## Trypanosoma cruzi TCDM_11146 (Proteasome 26S non-ATPase subunit 9)

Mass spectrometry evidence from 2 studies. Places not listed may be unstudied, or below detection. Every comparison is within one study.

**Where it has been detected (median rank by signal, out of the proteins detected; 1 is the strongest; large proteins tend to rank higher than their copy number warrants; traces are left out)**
- cultured cells (Trypanosoma cruzi with Rattus norvegicus)  no. 1000 of 3100 (1 study)
- cultured cells  no. 1400 of 3400 (2 studies, 730 to 2000)

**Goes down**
- Trypanosoma cruzi Sylvio X10 metacyclic trypomastigotes purified from culture vs Trypanosoma cruzi Sylvio X10 epimastigotes from axenic culture | metacyclic trypomastigotes vs epimastigotes | 1.9x (n=4)
- Trypanosoma cruzi Sylvio X10 amastigotes purified from infected H9-C2 cardiomyocyte cultures vs Trypanosoma cruzi Sylvio X10 epimastigotes from axenic culture | amastigotes vs epimastigotes | 1.5x (n=4)
- Trypanosoma cruzi Sylvio X10 cell culture-derived trypomastigotes from infected H9-C2 cardiomyocyte cultures vs Trypanosoma cruzi Sylvio X10 epimastigotes from axenic culture | cell-derived trypomastigotes vs epimastigotes | 1.5x (n=4)